RGD1309362, Interferon-gamma-inducible GTPase Ifgga1 protein, Rattus norvegicus

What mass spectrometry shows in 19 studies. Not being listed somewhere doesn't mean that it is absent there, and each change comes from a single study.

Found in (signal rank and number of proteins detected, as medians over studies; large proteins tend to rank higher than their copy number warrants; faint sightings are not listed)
lung: rank 1600 of 7600 (2 studies, 1300 to 1800)
liver: rank 1100 of 3600 (6 studies, 850 to 1700)
neurointermediate lobe of pituitary: rank 3100 of 7800 (1 study)
atrial cardiomyocytes: rank 2600 of 4400 (1 study)
glomerulus: rank 3200 of 6200 (1 study)
heart: rank 3500 of 6500 (2 studies, 3000 to 4100)
kidney: rank 4100 of 7600 (2 studies, 3100 to 5100)
right ventricle: rank 3600 of 5300 (1 study)
kidney tubules: rank 3900 of 5900 (1 study)

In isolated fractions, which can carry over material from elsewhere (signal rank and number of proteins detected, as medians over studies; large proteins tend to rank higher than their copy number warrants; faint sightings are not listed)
liver, microsomes: rank 1200 of 5400 (1 study)
L6 myoblasts, membranes: rank 1300 of 6200 (1 study)

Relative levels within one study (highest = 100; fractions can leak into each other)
lung 100, skeletal muscle 54, kidney 27, testis 17

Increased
LPS-induced septic shock vs saline control — left ventricle of heart of adult male Wistar rats — 2.1x (n=6)
NHE6 knockout vs wild type — hippocampus of 8.5-month-old male rats — 2.3x (n=7)

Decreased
1 day of differentiation vs undifferentiated myoblasts — membrane-enriched fraction of rat L6 myoblast cell line differentiated into myotubes — 1.3x (n=3)
3 days of differentiation vs undifferentiated myoblasts — membrane-enriched fraction of rat L6 myoblast cell line differentiated into myotubes — 1.5x (n=3)
7-day myotubes vs undifferentiated myoblasts — membrane-enriched fraction of rat L6 myoblast cell line differentiated into myotubes — 2.3x (n=3)
low-dose disulfiram vs control diet — liver of adult male Sprague-Dawley rats fed a standard diet — 1.7x (n=8)
dexamethasone vs untreated, both at 24 h — primary liver sinusoidal endothelial cells from male Sprague Dawley rats, cultured on collagen — 1.5x (n=3)
dexamethasone plus IL-1β vs IL-1β alone, at 24 h — primary liver sinusoidal endothelial cells from male Sprague Dawley rats, cultured on collagen — 1.5x (n=3)

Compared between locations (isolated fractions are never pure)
kidney vs liver — Rattus norvegicus — quantified only in liver (n=3)
lung vs kidney — Rattus norvegicus — 3.4x higher (n=4)
leg muscle vs kidney — Rattus norvegicus — 2.1x higher (n=4)